## Dioxygenase (Rv0913c) in Mycobacterium tuberculosis

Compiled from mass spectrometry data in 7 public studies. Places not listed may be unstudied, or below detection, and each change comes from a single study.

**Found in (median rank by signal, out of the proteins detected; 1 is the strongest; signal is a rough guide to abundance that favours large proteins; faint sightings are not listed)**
* cultured cells: rank 1300 of 2500 (5 studies, 720 to 1500)

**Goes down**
* Mycobacterium tuberculosis H37Ra cells grown in 7H9 medium with OADC; corramycin (0.125x MIC, 5 d) vs DMSO: 2.7× (n=4)
* culture supernatant of Mycobacterium tuberculosis; streptomycin and telaprevir vs streptomycin alone: 2.2× (n=3)